## Proteins of total ribosomes recovered from baker's yeast (Saccharomyces cerevisiae) cell lysates (1 to 191 of 1916)

Whole-cell lysates of several yeast strains were digested with RNase I, and ribosomes were recovered by centrifugation. These total ribosome samples serve as the input for immunopurification of ribosomes bound to FLAG-tagged Upf proteins, the core factors of nonsense-mediated mRNA decay, a pathway that degrades mRNAs carrying premature stop codons. The preparation contains ribosomes and whatever co-sediments with them.

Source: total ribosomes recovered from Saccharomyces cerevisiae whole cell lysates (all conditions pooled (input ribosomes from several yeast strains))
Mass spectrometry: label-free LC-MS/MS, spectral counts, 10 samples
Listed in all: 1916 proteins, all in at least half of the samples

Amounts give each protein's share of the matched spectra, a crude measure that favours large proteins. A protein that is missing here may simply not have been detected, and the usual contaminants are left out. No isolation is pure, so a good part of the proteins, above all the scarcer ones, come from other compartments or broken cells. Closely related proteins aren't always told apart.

rank,symbol,protein,amount (%),found_in,annotated_in
1,RPL3,Large ribosomal subunit protein uL3,1.8,10/10,cytoplasm
2,ASC1,Small ribosomal subunit protein RACK1,1.5,10/10,cytoplasm
3,RPS1B,Small ribosomal subunit protein eS1B,1.2,10/10,cytoplasm
4,RPL5,Large ribosomal subunit protein uL18,0.99,10/10,cytoplasm and nucleus
5,RPL4A,Large ribosomal subunit protein uL4A,0.9,10/10,cytoplasm and nucleus
6,RPP0,Large ribosomal subunit protein uL10,0.86,10/10,cytoplasm
7,RPS4A,Small ribosomal subunit protein eS4A,0.84,10/10,cytoplasm
8,RPS8B,Small ribosomal subunit protein eS8B,0.8,10/10,cytoplasm
9,RPL2B,Large ribosomal subunit protein uL2B,0.75,10/10,cytoplasm
10,FAS1,Fatty acid synthase subunit beta,0.74,10/10,
11,RPS3,Small ribosomal subunit protein uS3,0.74,10/10,cytoplasm
12,RPL12A,Large ribosomal subunit protein uL11A,0.7,10/10,cytoplasm
13,FAS2,Fatty acid synthase subunit alpha,0.69,10/10,
14,RPL23A,Large ribosomal subunit protein uL14A,0.69,10/10,cytoplasm
15,PMA1,Plasma membrane ATPase 1,0.69,10/10,cell membrane
16,TEF1,Elongation factor 1-alpha,0.67,10/10,cytoplasm and cytoskeleton
17,RPS18A,Small ribosomal subunit protein uS13A,0.67,10/10,cytoplasm
18,RPL8A,Large ribosomal subunit protein eL8A,0.65,10/10,cytoplasm
19,RPL1A,Large ribosomal subunit protein uL1A,0.64,10/10,cytoplasm
20,RPS5,Small ribosomal subunit protein uS7,0.63,10/10,cytoplasm
21,RPS22B,Small ribosomal subunit protein uS8B,0.59,9/10,cytoplasm
22,RPS14A,Small ribosomal subunit protein uS11A,0.57,9/10,cytoplasm and nucleus
23,CDC19,Pyruvate kinase 1,0.56,10/10,
24,PDC1,Pyruvate decarboxylase isozyme 1,0.54,10/10,cytoplasm and nucleus
25,URA2,Multifunctional protein URA2,0.54,10/10,cytoplasm
26,RPL10,Large ribosomal subunit protein uL16,0.54,10/10,cytoplasm
27,RPL43B,Large ribosomal subunit protein eL43B,0.54,10/10,cytoplasm
28,EFT1,Elongation factor 2,0.53,10/10,cytoplasm
29,SSA2,Heat shock protein SSA2,0.53,10/10,cytoplasm and secreted
30,TDH3,Glyceraldehyde-3-phosphate dehydrogenase 3,0.53,10/10,cytoplasm and mitochondrion
31,GCN1,eIF-2-alpha kinase activator GCN1,0.52,10/10,cytoplasm
32,DED1,ATP-dependent RNA helicase DED1,0.51,10/10,cytoplasm
33,RPL7A,Large ribosomal subunit protein uL30A,0.5,10/10,cytoplasm
34,RPL9A,Large ribosomal subunit protein uL6A,0.49,10/10,cytoplasm
35,YHR020W,Putative proline--tRNA ligase YHR020W,0.47,10/10,
36,SSB1,Ribosome-associated molecular chaperone SSB1,0.47,10/10,cytoplasm
37,RPS2,Small ribosomal subunit protein uS5,0.46,10/10,cytoplasm and nucleus
38,RPL18A,Large ribosomal subunit protein eL18A,0.45,10/10,cytoplasm
39,RPS24A,Small ribosomal subunit protein eS24A,0.45,10/10,cytoplasm
40,RPS12,Small ribosomal subunit protein eS12,0.43,10/10,cytoplasm
41,ACC1,Acetyl-CoA carboxylase,0.42,10/10,cytoplasm and endoplasmic reticulum
42,RPS19A/RPS19B,Small ribosomal subunit protein eS19A,0.42,10/10,cytoplasm
43,YEF3,Elongation factor 3A,0.42,10/10,cytoplasm and cytosol
44,MDN1,Midasin,0.42,10/10,nucleus and nucleolus
45,RPS0A,Small ribosomal subunit protein uS2A,0.41,9/10,cytoplasm
46,RPS23B,Small ribosomal subunit protein uS12B,0.41,10/10,cytoplasm
47,ARO1,Pentafunctional AROM polypeptide,0.39,10/10,cytoplasm
48,RPL14B,Large ribosomal subunit protein eL14B,0.39,9/10,cytoplasm
49,RPL20B,Large ribosomal subunit protein eL20B,0.39,10/10,cytoplasm
50,RPL11A,Large ribosomal subunit protein uL5A,0.37,10/10,cytoplasm and nucleus
51,NOP1,rRNA 2'-O-methyltransferase fibrillarin,0.37,10/10,nucleus and nucleolus
52,RPL17A,Large ribosomal subunit protein uL22A,0.36,10/10,cytoplasm
53,FKS1,"1,3-beta-glucan synthase component FKS1",0.35,10/10,mitochondrion and cell membrane
54,VMA2,V-type proton ATPase subunit B,0.35,10/10,vacuole
55,RPL6B,Large ribosomal subunit protein eL6B,0.35,10/10,cytoplasm
56,RPL22A,Large ribosomal subunit protein eL22A,0.34,10/10,cytoplasm
57,RPS15,Small ribosomal subunit protein uS19,0.34,10/10,cytoplasm
58,KAP123,Importin subunit beta-4,0.34,10/10,cytoplasm and nucleus
59,SAM1,S-adenosylmethionine synthase 1,0.33,10/10,
60,RPL25,Large ribosomal subunit protein uL23,0.32,10/10,cytoplasm
61,RPS21A,Small ribosomal subunit protein eS21A,0.32,10/10,cytoplasm
62,RPS31,Ubiquitin-ribosomal protein eS31 fusion protein,0.32,10/10,cytoplasm and nucleus
63,RPS16B,Small ribosomal subunit protein uS9B,0.32,10/10,cytoplasm
64,PFK1,ATP-dependent 6-phosphofructokinase subunit alpha,0.32,10/10,cytoplasm and mitochondrion
65,RPL15A,Large ribosomal subunit protein eL15A,0.31,10/10,cytoplasm
66,NAM7,ATP-dependent helicase NAM7,0.31,10/10,cytoplasm
67,RPS6B,Small ribosomal subunit protein eS6B,0.28,10/10,cytoplasm and nucleus
68,RPL13B,Large ribosomal subunit protein eL13B,0.28,10/10,cytoplasm
69,ENO2,Enolase 2,0.28,10/10,cytoplasm
70,RPL16B,Large ribosomal subunit protein uL13B,0.27,10/10,cytoplasm
71,RPG1,Eukaryotic translation initiation factor 3 subunit A,0.27,10/10,cytoplasm
72,GFA1,Glutamine--fructose-6-phosphate aminotransferase [isomerizing],0.27,10/10,
73,RPS20,Small ribosomal subunit protein uS10,0.27,10/10,cytoplasm
74,RPL30,Large ribosomal subunit protein eL30,0.27,10/10,cytoplasm
75,UTP20,U3 small nucleolar RNA-associated protein 20,0.26,10/10,cytoplasm and nucleus
76,LEU2,3-isopropylmalate dehydrogenase,0.26,9/10,cytoplasm
77,TY1B-PR1,Transposon Ty1-PR1 Gag-Pol polyprotein,0.26,9/10,cytoplasm and nucleus
78,RPS25B/RPS25A,Small ribosomal subunit protein eS25B,0.26,10/10,cytoplasm
79,RPL28,Large ribosomal subunit protein uL15,0.26,10/10,cytoplasm
80,MES1,"Methionine--tRNA ligase, cytoplasmic",0.26,10/10,cytoplasm
81,RPS10B/RPS10A,Small ribosomal subunit protein eS10B,0.26,10/10,cytoplasm
82,RPL27A,Large ribosomal subunit protein eL27A,0.25,10/10,cytoplasm
83,RPL16A,Large ribosomal subunit protein uL13A,0.25,10/10,cytoplasm
84,RPS17A/RPS17B,Small ribosomal subunit protein eS17A,0.24,10/10,cytoplasm
85,YHB1,Flavohemoprotein,0.24,10/10,cytoplasm
86,UTP10,U3 small nucleolar RNA-associated protein 10,0.24,10/10,nucleus and nucleolus
87,YDJ1,Mitochondrial protein import protein MAS5,0.24,10/10,cytoplasm and perinuclear region
88,VMA1,V-type proton ATPase catalytic subunit A,0.24,10/10,vacuole
89,APA1,Protein APA1,0.23,10/10,cytoplasm and nucleus
90,GUS1,"Glutamate--tRNA ligase, cytoplasmic",0.23,10/10,cytoplasm and mitochondrion
91,RPS7B,Small ribosomal subunit protein eS7B,0.23,10/10,cytoplasm and nucleus
92,RPL19B,Large ribosomal subunit protein eL19,0.22,10/10,cytoplasm
93,PDA1,"Pyruvate dehydrogenase E1 component subunit alpha, mitochondrial",0.22,10/10,mitochondrion
94,ILV2,"Acetolactate synthase catalytic subunit, mitochondrial",0.22,10/10,mitochondrion
95,NOP56,Nucleolar protein 56,0.22,10/10,nucleus and nucleolus
96,RPS9B,Small ribosomal subunit protein uS4B,0.21,10/10,cytoplasm and nucleus
97,HSC82,ATP-dependent molecular chaperone HSC82,0.21,10/10,cytoplasm and mitochondrion
98,RRP12,Ribosomal RNA-processing protein 12,0.21,10/10,cytoplasm and nucleus
99,MAE1,"NAD-dependent malic enzyme, mitochondrial",0.21,10/10,mitochondrion
100,RPL8B,Large ribosomal subunit protein eL8B,0.21,10/10,cytoplasm
101,GLT1,Glutamate synthase [NADH],0.21,10/10,
102,CDC39,General negative regulator of transcription subunit 1,0.21,10/10,cytoplasm and nucleus
103,PDR5,Pleiotropic ABC efflux transporter of multiple drugs,0.21,10/10,cell membrane
104,NOG1,Nucleolar GTP-binding protein 1,0.21,10/10,nucleus and nucleolus
105,LEU1,3-isopropylmalate dehydratase,0.2,10/10,
106,RPL36B,Large ribosomal subunit protein eL36B,0.2,9/10,cytoplasm
107,DBP2,ATP-dependent RNA helicase DBP2,0.2,10/10,cytoplasm and nucleus
108,CLU1,Clustered mitochondria protein 1,0.2,10/10,cytoplasm
109,HSP60,"Heat shock protein 60, mitochondrial",0.2,10/10,mitochondrion
110,OLA1,Obg-like ATPase 1,0.19,10/10,cytoplasm
111,CDC48,Cell division control protein 48,0.19,10/10,microsome and endoplasmic reticulum
112,RPS11B,Small ribosomal subunit protein uS17B,0.19,10/10,cytoplasm
113,RPL21A,Large ribosomal subunit protein eL21A,0.19,10/10,cytoplasm
114,RPL31A,Large ribosomal subunit protein eL31A,0.19,10/10,cytoplasm
115,RPL24A,Large ribosomal subunit protein eL24A,0.19,10/10,cytoplasm
116,SEC7,ADP-ribosylation factor guanine nucleotide-exchange factor SEC7,0.19,10/10,cytoplasm and Golgi
117,RPS13,Small ribosomal subunit protein uS15,0.19,10/10,cytoplasm
118,RPL26B,Large ribosomal subunit protein uL24B,0.19,10/10,cytoplasm
119,NUG1,Nuclear GTP-binding protein NUG1,0.19,10/10,nucleus
120,RPL32,Large ribosomal subunit protein eL32,0.18,10/10,cytoplasm
121,RPS7A,Small ribosomal subunit protein eS7A,0.18,10/10,cytoplasm and nucleus
122,ERB1,Ribosome biogenesis protein ERB1,0.18,10/10,nucleus and nucleolus
123,STM1,Suppressor protein STM1,0.18,10/10,cytoplasm and nucleus
124,COP1,Coatomer subunit alpha,0.17,10/10,cytoplasm and Golgi
125,NOP7,Pescadillo homolog,0.17,10/10,nucleus and nucleolus
126,CRM1,Exportin-1,0.17,10/10,nucleus and cytoplasm
127,ATP2,"ATP synthase subunit beta, mitochondrial",0.17,10/10,mitochondrion
128,RPL38,Large ribosomal subunit protein eL38,0.17,10/10,cytoplasm
129,CCT3,T-complex protein 1 subunit gamma,0.17,10/10,cytoplasm
130,HYP2,Eukaryotic translation initiation factor 5A-1,0.16,10/10,cytoplasm
131,NIP1,Eukaryotic translation initiation factor 3 subunit C,0.16,10/10,cytoplasm
132,NMD3,60S ribosomal export protein NMD3,0.16,10/10,cytoplasm and nucleus
133,MYO2,Myosin-2,0.16,10/10,bud neck and bud tip
134,PRT1,Eukaryotic translation initiation factor 3 subunit B,0.16,10/10,cytoplasm
135,SRP68,Signal recognition particle subunit SRP68,0.15,10/10,cytoplasm and nucleus
136,ATP1,"ATP synthase subunit alpha, mitochondrial",0.15,10/10,mitochondrion
137,MIR1,Mitochondrial phosphate carrier protein,0.15,10/10,mitochondrion
138,CBF5,H/ACA ribonucleoprotein complex subunit CBF5,0.15,10/10,nucleus and nucleolus
139,URA7,CTP synthase 1,0.15,10/10,
140,TOM70,Mitochondrial import receptor subunit TOM70,0.15,10/10,mitochondrion
141,PGK1,Phosphoglycerate kinase,0.15,10/10,cytoplasm and mitochondrion
142,CCT8,T-complex protein 1 subunit theta,0.15,10/10,cytoplasm
143,DBP3,ATP-dependent RNA helicase DBP3,0.15,10/10,nucleus and nucleolus
144,TY1B-LR4,Transposon Ty1-LR4 Gag-Pol polyprotein,0.15,9/10,cytoplasm and nucleus
145,GRS1,"Glycine--tRNA ligase 1, mitochondrial",0.15,10/10,cytoplasm and mitochondrion
146,RPS28A,Small ribosomal subunit protein eS28A,0.15,10/10,cytoplasm
147,RRP5,rRNA biogenesis protein RRP5,0.14,10/10,nucleus and nucleolus
148,NOG2,Nucleolar GTP-binding protein 2,0.14,10/10,nucleus and nucleolus
149,SEC27,Coatomer subunit beta',0.14,10/10,cytoplasm and Golgi
150,ACT1,Actin,0.14,10/10,cytoplasm and cytoskeleton
151,PFK2,ATP-dependent 6-phosphofructokinase subunit beta,0.14,10/10,cytoplasm and mitochondrion
152,FAA4,Long-chain-fatty-acid--CoA ligase 4,0.14,10/10,lipid droplet
153,RVB1,RuvB-like protein 1,0.14,10/10,nucleus
154,RPL24B,Large ribosomal subunit protein eL24B,0.14,10/10,cytoplasm
155,KRE33,RNA cytidine acetyltransferase,0.14,10/10,nucleus and nucleolus
156,NOP58,Nucleolar protein 58,0.14,10/10,nucleus and nucleolus
157,NAN1,NET1-associated nuclear protein 1,0.14,10/10,nucleus and nucleolus
158,ECM29,Proteasome component ECM29,0.14,10/10,cytoplasm and nucleus
159,KAP95,Importin subunit beta-1,0.14,10/10,cytoplasm and nucleus
160,GPM1,Phosphoglycerate mutase 1,0.14,10/10,cytoplasm and mitochondrion
161,NEW1,[NU+] prion formation protein 1,0.14,10/10,cytoplasm and nucleus
162,MET10,Sulfite reductase [NADPH] flavoprotein component,0.14,10/10,
163,VPH1,"V-type proton ATPase subunit a, vacuolar isoform",0.14,10/10,vacuole
164,ARX1,Probable metalloprotease ARX1,0.14,10/10,cytoplasm and nucleus
165,SRO9,RNA-binding protein SRO9,0.13,10/10,cytoplasm
166,RPL35B,Large ribosomal subunit protein uL29B,0.13,10/10,cytoplasm
167,PSE1,Importin subunit beta-3,0.13,10/10,cytoplasm and nucleus
168,CCT4,T-complex protein 1 subunit delta,0.13,10/10,cytoplasm
169,PET9,"ADP,ATP carrier protein 2",0.13,10/10,mitochondrion
170,SEC26,Coatomer subunit beta,0.13,10/10,cytoplasm and Golgi
171,GCD6,Translation initiation factor eIF2B subunit epsilon,0.13,10/10,cytoplasm and cytosol
172,CHC1,Clathrin heavy chain,0.13,10/10,cytoplasmic vesicle membrane and membrane
173,NUP192,Nucleoporin NUP192,0.13,10/10,nucleus and nuclear pore complex
174,FAA1,Long-chain-fatty-acid--CoA ligase 1,0.13,10/10,lipid droplet and cell membrane
175,YTM1,Ribosome biogenesis protein YTM1,0.13,10/10,nucleus and nucleolus
176,NSR1,Nuclear localization sequence-binding protein,0.13,10/10,nucleus and nucleolus
177,PAB1,"Polyadenylate-binding protein, cytoplasmic and nuclear",0.13,10/10,cytoplasm and nucleus
178,RPS1A,Small ribosomal subunit protein eS1A,0.13,10/10,cytoplasm
179,RPN2,26S proteasome regulatory subunit RPN2,0.13,10/10,
180,MSS116,"ATP-dependent RNA helicase MSS116, mitochondrial",0.12,10/10,mitochondrion
181,POR1,Non-selective voltage-gated ion channel 1,0.12,10/10,mitochondrion
182,MRT4,Ribosome assembly factor MRT4,0.12,10/10,nucleus and nucleolus
183,SRP72,Signal recognition particle subunit SRP72,0.12,10/10,cytoplasm and endoplasmic reticulum
184,RPA135,DNA-directed RNA polymerase I subunit RPA135,0.12,10/10,nucleus and nucleolus
185,SAC1,Phosphatidylinositol-3-phosphatase SAC1,0.12,10/10,endoplasmic reticulum and Golgi
186,HAS1,ATP-dependent RNA helicase HAS1,0.12,10/10,nucleus and nucleolus
187,RPN1,26S proteasome regulatory subunit RPN1,0.12,10/10,
188,MAK21,Ribosome biogenesis protein MAK21,0.12,10/10,nucleus and nucleolus
189,RPS21B,Small ribosomal subunit protein eS21B,0.12,10/10,cytoplasm
190,LAT1,"Dihydrolipoyllysine-residue acetyltransferase component of pyruvate dehydrogenase complex, mitochondrial",0.12,10/10,mitochondrion
191,SCP160,Protein SCP160,0.12,10/10,endoplasmic reticulum and nucleus

Proteins of both ribosomal subunits dominate the top of the list, along with translation factors such as elongation factors 1-alpha, 2 and 3A and the helicase DED1, and the ribosome-bound chaperone SSB1. Large cytosolic assemblies such as fatty acid synthase (FAS1, FAS2) and abundant glycolytic enzymes also rank high, probably because they co-sediment with or contaminate crude ribosome pellets. Values are each protein's share of the total spectral counts in the sample, not absolute amounts. Because abundance is estimated from spectral counts, very large proteins such as midasin and acetyl-CoA carboxylase may be ranked higher than their molar amounts would warrant.